EOG090X0296 (DNA topoisomerase I) in Daphnia magna [A0A4Y7MRJ1]

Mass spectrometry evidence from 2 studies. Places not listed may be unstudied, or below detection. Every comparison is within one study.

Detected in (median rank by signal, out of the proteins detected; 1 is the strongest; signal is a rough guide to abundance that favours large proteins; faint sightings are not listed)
• whole organism — no. 1600 of 2300 (1 study)
• gut — no. 2700 of 5000 (1 study)
• whole body — no. 2800 of 4400 (1 study)